RHTO_07378 (Multifunctional fusion protein), Rhodotorula toruloides

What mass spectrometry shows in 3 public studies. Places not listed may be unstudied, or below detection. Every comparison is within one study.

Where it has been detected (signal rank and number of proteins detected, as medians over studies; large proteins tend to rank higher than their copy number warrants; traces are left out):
  cultured cells  #550 of 2800 (3 studies, 460 to 1500)

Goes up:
  Rhodotorula toruloides cells grown on xylose in batch bioreactors; 120 h stationary phase vs 48 h exponential phase: 2.4× (n=3)
  Rhodotorula toruloides cells grown on xylose in batch bioreactors; 168 h late stationary phase vs 48 h exponential phase: 2.6× (n=3)